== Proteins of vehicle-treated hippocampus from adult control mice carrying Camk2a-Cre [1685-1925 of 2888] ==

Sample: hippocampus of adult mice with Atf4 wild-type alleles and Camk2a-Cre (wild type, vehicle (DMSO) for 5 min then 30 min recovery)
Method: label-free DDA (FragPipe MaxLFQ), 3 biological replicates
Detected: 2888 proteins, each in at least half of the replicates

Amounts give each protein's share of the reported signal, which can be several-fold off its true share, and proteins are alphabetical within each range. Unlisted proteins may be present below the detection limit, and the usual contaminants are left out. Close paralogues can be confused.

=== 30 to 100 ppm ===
{"gene": "Abhd11", "name": "sn-1-specific diacylglycerol lipase ABHD11"}
{"gene": "Acap2", "name": "Arf-GAP with coiled-coil, ANK repeat and PH domain-containing protein 2"}
{"gene": "Acox1", "name": "Peroxisomal acyl-coenzyme A oxidase 1"}
{"gene": "Acp6", "name": "Lysophosphatidic acid phosphatase type 6"}
{"gene": "Adh1", "name": "Alcohol dehydrogenase 1"}
{"gene": "Adss1", "name": "Adenylosuccinate synthetase isozyme 1"}
{"gene": "Agpat3", "name": "1-acyl-sn-glycerol-3-phosphate acyltransferase gamma"}
{"gene": "Akt3", "name": "RAC-gamma serine/threonine-protein kinase"}
{"gene": "Aldh1a1", "name": "Aldehyde dehydrogenase 1A1"}
{"gene": "Ap3s2", "name": "AP-3 complex subunit sigma-2"}
{"gene": "Api5", "name": "Apoptosis inhibitor 5"}
{"gene": "Arfgef1", "name": "Brefeldin A-inhibited guanine nucleotide-exchange protein 1"}
{"gene": "Arhgef9", "name": "Rho guanine nucleotide exchange factor 9"}
{"gene": "Arl15", "name": "ADP-ribosylation factor-like protein 15"}
{"gene": "Armc10", "name": "Armadillo repeat-containing protein 10"}
{"gene": "Armc6", "name": "Armadillo repeat-containing protein 6"}
{"gene": "Asah1", "name": "Acid ceramidase"}
{"gene": "Asl", "name": "Argininosuccinate lyase"}
{"gene": "Atg5", "name": "Autophagy protein 5"}
{"gene": "Atl2", "name": "Atlastin-2"}
{"gene": "Atxn10", "name": "Ataxin-10"}
{"gene": "Bcas3", "name": "BCAS3 microtubule associated cell migration factor"}
{"gene": "Bmpr2", "name": "Bone morphogenetic protein receptor type-2"}
{"gene": "C1qc", "name": "Complement C1q subcomponent subunit C"}
{"gene": "Cacna2d3", "name": "Voltage-dependent calcium channel subunit alpha-2/delta-3"}
{"gene": "Cadps2", "name": "Calcium-dependent secretion activator 2"}
{"gene": "Capns1", "name": "Calpain small subunit 1"}
{"gene": "Capza1", "name": "F-actin-capping protein subunit alpha-1"}
{"gene": "Carmil2", "name": "Capping protein, Arp2/3 and myosin-I linker protein 2"}
{"gene": "Cars1", "name": "Cysteine--tRNA ligase, cytoplasmic"}
{"gene": "Ccdc6", "name": "Coiled-coil domain-containing protein 6"}
{"gene": "Ccsap", "name": "Centriole, cilia and spindle-associated protein"}
{"gene": "Cdc42bpb", "name": "Serine/threonine-protein kinase MRCK beta"}
{"gene": "Cdk14", "name": "Cyclin-dependent kinase 14"}
{"gene": "Chid1", "name": "Chitinase domain-containing protein 1"}
{"gene": "Ckap4", "name": "Cytoskeleton-associated protein 4"}
{"gene": "Cmpk2", "name": "UMP-CMP kinase 2, mitochondrial"}
{"gene": "Cnn3", "name": "Calponin-3"}
{"gene": "Cnpy2", "name": "Protein canopy homolog 2"}
{"gene": "Coasy", "name": "Bifunctional coenzyme A synthase"}
{"gene": "Copb1", "name": "Coatomer subunit beta"}
{"gene": "Coq3", "name": "Ubiquinone biosynthesis O-methyltransferase, mitochondrial"}
{"gene": "Crat", "name": "Carnitine O-acetyltransferase"}
{"gene": "Crkl", "name": "Crk-like protein"}
{"gene": "Cspg5", "name": "Chondroitin sulfate proteoglycan 5"}
{"gene": "Cul1", "name": "Cullin-1"}
{"gene": "Cul2", "name": "Cullin-2"}
{"gene": "Cuta", "name": "Protein CutA"}
{"gene": "Dagla", "name": "Diacylglycerol lipase-alpha"}
{"gene": "Dcaf7", "name": "DDB1- and CUL4-associated factor 7"}
{"gene": "Ddhd2", "name": "Triacylglycerol hydrolase DDHD2"}
{"gene": "Denr", "name": "Density-regulated protein"}
{"gene": "Dgke", "name": "Diacylglycerol kinase epsilon"}
{"gene": "Dgkq", "name": "Diacylglycerol kinase theta"}
{"gene": "Dguok", "name": "Deoxyguanosine kinase, mitochondrial"}
{"gene": "Dhrs4", "name": "Dehydrogenase/reductase SDR family member 4"}
{"gene": "Dip2b", "name": "Disco-interacting protein 2 homolog B"}
{"gene": "Dnaja3", "name": "DnaJ homolog subfamily A member 3, mitochondrial"}
{"gene": "Dnajb6", "name": "DnaJ homolog subfamily B member 6"}
{"gene": "Dock4", "name": "Dedicator of cytokinesis protein 4"}
{"gene": "Dync1i2", "name": "Cytoplasmic dynein 1 intermediate chain 2"}
{"gene": "Echdc1", "name": "Ethylmalonyl-CoA decarboxylase"}
{"gene": "Eif3d", "name": "Eukaryotic translation initiation factor 3 subunit D"}
{"gene": "Eif3f", "name": "Eukaryotic translation initiation factor 3 subunit F"}
{"gene": "Eif3h", "name": "Eukaryotic translation initiation factor 3 subunit H"}
{"gene": "Eif3m", "name": "Eukaryotic translation initiation factor 3 subunit M"}
{"gene": "Eif4g1", "name": "Eukaryotic translation initiation factor 4 gamma 1"}
{"gene": "Eipr1", "name": "EARP and GARP complex-interacting protein 1"}
{"gene": "Entpd2", "name": "Ectonucleoside triphosphate diphosphohydrolase 2"}
{"gene": "Exoc3", "name": "Exocyst complex component 3"}
{"gene": "Exoc6b", "name": "Exocyst complex component 6B"}
{"gene": "Exoc7", "name": "Exocyst complex component 7"}
{"gene": "Fam114a2", "name": "Protein FAM114A2"}
{"gene": "Fbxo41", "name": "F-box only protein 41"}
{"gene": "Fhl1", "name": "Four and a half LIM domains protein 1"}
{"gene": "Fkbp3", "name": "Peptidyl-prolyl cis-trans isomerase FKBP3"}
{"gene": "Fundc2", "name": "FUN14 domain-containing protein 2"}
{"gene": "Gaa", "name": "Lysosomal alpha-glucosidase"}
{"gene": "Gabrb2", "name": "Gamma-aminobutyric acid receptor subunit beta-2"}
{"gene": "Gart", "name": "Trifunctional purine biosynthetic protein adenosine-3"}
{"gene": "Gclc", "name": "Glutamate--cysteine ligase catalytic subunit"}
{"gene": "Get4", "name": "Golgi to ER traffic protein 4 homolog"}
{"gene": "Gga1", "name": "ADP-ribosylation factor-binding protein GGA1"}
{"gene": "Ggct", "name": "Gamma-glutamylcyclotransferase"}
{"gene": "Gja1", "name": "Gap junction alpha-1 protein"}
{"gene": "Gldc", "name": "Glycine dehydrogenase (decarboxylating), mitochondrial"}
{"gene": "Glrx5", "name": "Glutaredoxin-related protein 5, mitochondrial"}
{"gene": "Gmppb", "name": "Mannose-1-phosphate guanylyltransferase catalytic subunit beta"}
{"gene": "Gmps", "name": "GMP synthase [glutamine-hydrolyzing]"}
{"gene": "Gng3", "name": "Guanine nucleotide-binding protein G(I)/G(S)/G(O) subunit gamma-3"}
{"gene": "Gpx1", "name": "Glutathione peroxidase 1"}
{"gene": "Grin2a", "name": "Glutamate receptor ionotropic, NMDA 2A"}
{"gene": "Gstk1", "name": "Glutathione S-transferase kappa 1"}
{"gene": "Gstm6", "name": "Glutathione S-transferase Mu 6"}
{"gene": "Gstz1", "name": "Maleylacetoacetate isomerase"}
{"gene": "Gtpbp1", "name": "GTP-binding protein 1"}
{"gene": "Hgs", "name": "Hepatocyte growth factor-regulated tyrosine kinase substrate"}
{"gene": "Htra2", "name": "Serine protease HTRA2, mitochondrial"}
{"gene": "Htt", "name": "Huntingtin"}
{"gene": "Huwe1", "name": "E3 ubiquitin-protein ligase HUWE1"}
{"gene": "Impact", "name": "Protein IMPACT"}
{"gene": "Iqsec2", "name": "IQ motif and SEC7 domain-containing protein 2"}
{"gene": "Isoc1", "name": "Isochorismatase domain-containing protein 1"}
{"gene": "Itsn1", "name": "Intersectin-1"}
{"gene": "Jam3", "name": "Junctional adhesion molecule C"}
{"gene": "Kalrn", "name": "Kalirin"}
{"gene": "Kcnip2", "name": "A-type potassium channel modulatory protein KCNIP2"}
{"gene": "Kcnj10", "name": "ATP-sensitive inward rectifier potassium channel 10"}
{"gene": "Kcnma1", "name": "Calcium-activated potassium channel subunit alpha-1"}
{"gene": "Kit", "name": "Mast/stem cell growth factor receptor Kit"}
{"gene": "L2hgdh", "name": "L-2-hydroxyglutarate dehydrogenase, mitochondrial"}
{"gene": "Lactb", "name": "Serine beta-lactamase-like protein LACTB, mitochondrial"}
{"gene": "Lamp1", "name": "Lysosome-associated membrane glycoprotein 1"}
{"gene": "Lrrc7", "name": "Leucine-rich repeat-containing protein 7"}
{"gene": "M6pr", "name": "Cation-dependent mannose-6-phosphate receptor"}
{"gene": "Map1s", "name": "Microtubule-associated protein 1S"}
{"gene": "Map2k2", "name": "Dual specificity mitogen-activated protein kinase kinase 2"}
{"gene": "Mapk9", "name": "Mitogen-activated protein kinase 9"}
{"gene": "Mars1", "name": "Methionine--tRNA ligase, cytoplasmic"}
{"gene": "Mblac2", "name": "Acyl-coenzyme A thioesterase MBLAC2"}
{"gene": "Mccc1", "name": "Methylcrotonoyl-CoA carboxylase subunit alpha, mitochondrial"}
{"gene": "Mcee", "name": "Methylmalonyl-CoA epimerase, mitochondrial"}
{"gene": "Mdp1", "name": "Magnesium-dependent phosphatase 1"}
{"gene": "Micu1", "name": "Calcium uptake protein 1, mitochondrial"}
{"gene": "Mpp1", "name": "55 kDa erythrocyte membrane protein"}
{"gene": "Mrpl10", "name": "Large ribosomal subunit protein uL10m"}
{"gene": "Mtor", "name": "Serine/threonine-protein kinase mTOR"}
{"gene": "Myef2", "name": "Myelin expression factor 2"}
{"gene": "Ndel1", "name": "Nuclear distribution protein nudE-like 1"}
{"gene": "Nit1", "name": "Deaminated glutathione amidase"}
{"gene": "Nit2", "name": "Omega-amidase NIT2"}
{"gene": "Nln", "name": "Neurolysin, mitochondrial"}
{"gene": "Nomo1", "name": "BOS complex subunit NOMO1"}
{"gene": "Nono", "name": "Non-POU domain-containing octamer-binding protein"}
{"gene": "Nt5c2", "name": "Cytosolic purine 5'-nucleotidase"}
{"gene": "Nudt2", "name": "Bis(5'-nucleosyl)-tetraphosphatase [asymmetrical]"}
{"gene": "Nudt21", "name": "Cleavage and polyadenylation specificity factor subunit 5"}
{"gene": "Nwd2", "name": "NACHT and WD repeat domain-containing protein 2"}
{"gene": "Oga", "name": "Protein O-GlcNAcase"}
{"gene": "Osbp", "name": "Oxysterol-binding protein 1"}
{"gene": "Osbpl8", "name": "Oxysterol-binding protein-related protein 8"}
{"gene": "Paip1", "name": "Polyadenylate-binding protein-interacting protein 1"}
{"gene": "Pak2", "name": "Serine/threonine-protein kinase PAK 2"}
{"gene": "Pcbd2", "name": "Pterin-4-alpha-carbinolamine dehydratase 2"}
{"gene": "Pde1b", "name": "Dual specificity calcium/calmodulin-dependent 3',5'-cyclic nucleotide phosphodiesterase 1B"}
{"gene": "Pfdn5", "name": "Prefoldin subunit 5"}
{"gene": "Pgam5", "name": "Serine/threonine-protein phosphatase PGAM5, mitochondrial"}
{"gene": "Pgbd5", "name": "PiggyBac transposable element-derived protein 5"}
{"gene": "Pgm3", "name": "Phosphoacetylglucosamine mutase"}
{"gene": "Pgrmc2", "name": "Membrane-associated progesterone receptor component 2"}
{"gene": "Phpt1", "name": "14 kDa phosphohistidine phosphatase"}
{"gene": "Pitpnm2", "name": "Membrane-associated phosphatidylinositol transfer protein 2"}
{"gene": "Plaa", "name": "Phospholipase A-2-activating protein"}
{"gene": "Plxnb1", "name": "Plexin-B1"}
{"gene": "Pmm1", "name": "Phosphomannomutase 1"}
{"gene": "Ppfia2", "name": "Liprin-alpha-2"}
{"gene": "Ppm1f", "name": "Protein phosphatase 1F"}
{"gene": "Ppp2r5a", "name": "Serine/threonine-protein phosphatase 2A 56 kDa regulatory subunit alpha isoform"}
{"gene": "Ppp6c", "name": "Serine/threonine-protein phosphatase 6 catalytic subunit"}
{"gene": "Preb", "name": "Guanine nucleotide-exchange factor SEC12"}
{"gene": "Prkag1", "name": "5'-AMP-activated protein kinase subunit gamma-1"}
{"gene": "Prkca", "name": "Protein kinase C alpha type"}
{"gene": "Prrt3", "name": "Proline-rich transmembrane protein 3"}
{"gene": "Prune1", "name": "Exopolyphosphatase PRUNE1"}
{"gene": "Psap", "name": "Prosaposin"}
{"gene": "Ptbp2", "name": "Polypyrimidine tract-binding protein 2"}
{"gene": "Ptk2", "name": "Focal adhesion kinase 1"}
{"gene": "Ptpn23", "name": "Tyrosine-protein phosphatase non-receptor type 23"}
{"gene": "Ptprn2", "name": "Receptor-type tyrosine-protein phosphatase N2"}
{"gene": "Pygm", "name": "Glycogen phosphorylase, muscle form"}
{"gene": "Qki", "name": "KH domain-containing RNA-binding protein QKI"}
{"gene": "Rab12", "name": "Ras-related protein Rab-12"}
{"gene": "Rab15", "name": "Ras-related protein Rab-15"}
{"gene": "Rab31", "name": "Ras-related protein Rab-31"}
{"gene": "Rab3gap1", "name": "Rab3 GTPase-activating protein catalytic subunit"}
{"gene": "Rab3gap2", "name": "Rab3 GTPase-activating protein non-catalytic subunit"}
{"gene": "Rab8a", "name": "Ras-related protein Rab-8A"}
{"gene": "Rbmxl1", "name": "RNA binding motif protein, X-linked-like-1"}
{"gene": "Rer1", "name": "Protein RER1"}
{"gene": "Rgs14", "name": "Regulator of G-protein signaling 14"}
{"gene": "Rnf214", "name": "RING finger protein 214"}
{"gene": "RO60", "name": "RNA-binding protein Ro60"}
{"gene": "Rpl17", "name": "Large ribosomal subunit protein uL22"}
{"gene": "Rpl18a", "name": "Large ribosomal subunit protein eL20"}
{"gene": "Rpl3", "name": "Large ribosomal subunit protein uL3"}
{"gene": "Rpl30", "name": "Large ribosomal subunit protein eL30"}
{"gene": "S100a1", "name": "Protein S100-A1"}
{"gene": "Sec61b", "name": "Protein transport protein Sec61 subunit beta"}
{"gene": "Serpinb6", "name": "Serpin B6"}
{"gene": "Sik3", "name": "Serine/threonine-protein kinase SIK3"}
{"gene": "Sipa1l1", "name": "Signal-induced proliferation-associated 1-like protein 1"}
{"gene": "Sirt5", "name": "NAD-dependent protein deacylase sirtuin-5, mitochondrial"}
{"gene": "Skt", "name": "Sickle tail protein"}
{"gene": "Slc25a25", "name": "Mitochondrial adenyl nucleotide antiporter SLC25A25"}
{"gene": "Slc25a27", "name": "Mitochondrial uncoupling protein 4"}
{"gene": "Slc25a51", "name": "Mitochondrial nicotinamide adenine dinucleotide transporter SLC25A51"}
{"gene": "Slc38a3", "name": "Sodium-coupled neutral amino acid transporter 3"}
{"gene": "Slk", "name": "STE20-like serine/threonine-protein kinase"}
{"gene": "Smyd5", "name": "Protein-lysine N-trimethyltransferase SMYD5"}
{"gene": "Snph", "name": "Syntaphilin"}
{"gene": "Snrpb", "name": "Small nuclear ribonucleoprotein-associated protein B"}
{"gene": "Snrpd1", "name": "Small nuclear ribonucleoprotein Sm D1"}
{"gene": "Snx3", "name": "Sorting nexin-3"}
{"gene": "Sord", "name": "Sorbitol dehydrogenase"}
{"gene": "Sort1", "name": "Sortilin"}
{"gene": "Sri", "name": "Sorcin"}
{"gene": "Srsf1", "name": "Serine/arginine-rich splicing factor 1"}
{"gene": "Ssb", "name": "Lupus La protein homolog"}
{"gene": "Ssr1", "name": "Translocon-associated protein subunit alpha"}
{"gene": "Stt3b", "name": "Dolichyl-diphosphooligosaccharide--protein glycosyltransferase subunit STT3B"}
{"gene": "Stub1", "name": "E3 ubiquitin-protein ligase CHIP"}
{"gene": "Stx16", "name": "Syntaxin-16"}
{"gene": "Syn3", "name": "Synapsin-3"}
{"gene": "Syne1", "name": "Nesprin-1"}
{"gene": "Tbc1d10b", "name": "TBC1 domain family member 10B"}
{"gene": "Tfrc", "name": "Transferrin receptor protein 1"}
{"gene": "Tigar", "name": "Fructose-2,6-bisphosphatase TIGAR"}
{"gene": "Tiprl", "name": "TIP41-like protein"}
{"gene": "Tm9sf2", "name": "Transmembrane 9 superfamily member 2"}
{"gene": "Tmem126a", "name": "Transmembrane protein 126A"}
{"gene": "Tmem33", "name": "Transmembrane protein 33"}
{"gene": "Tmem9b", "name": "Transmembrane protein 9B"}
{"gene": "Tmx1", "name": "Thioredoxin-related transmembrane protein 1"}
{"gene": "Tnpo3", "name": "Transportin-3"}
{"gene": "Tom1", "name": "Target of Myb1 membrane trafficking protein"}
{"gene": "Tomm22", "name": "Mitochondrial import receptor subunit TOM22 homolog"}
{"gene": "Tpr", "name": "Nucleoprotein TPR"}
{"gene": "Trim28", "name": "Transcription intermediary factor 1-beta"}
{"gene": "Trim32", "name": "E3 ubiquitin-protein ligase TRIM32"}
{"gene": "Tubg1", "name": "Tubulin gamma-1 chain"}
{"gene": "Txndc17", "name": "Thioredoxin domain-containing protein 17"}
{"gene": "U2af2", "name": "Splicing factor U2AF 65 kDa subunit"}
{"gene": "Ubr4", "name": "E3 ubiquitin-protein ligase UBR4"}
{"gene": "Vbp1", "name": "Prefoldin subunit 3"}
{"gene": "Vps52", "name": "Vacuolar protein sorting-associated protein 52 homolog"}
{"gene": "Vwa5a", "name": "von Willebrand factor A domain-containing protein 5A"}
{"gene": "Wasl", "name": "Actin nucleation-promoting factor WASL"}
{"gene": "Wdr26", "name": "WD repeat-containing protein 26"}
{"gene": "Wdr54", "name": "WD repeat-containing protein 54"}
{"gene": "Wipi2", "name": "WD repeat domain phosphoinositide-interacting protein 2"}
{"gene": "Xpo7", "name": "Exportin-7"}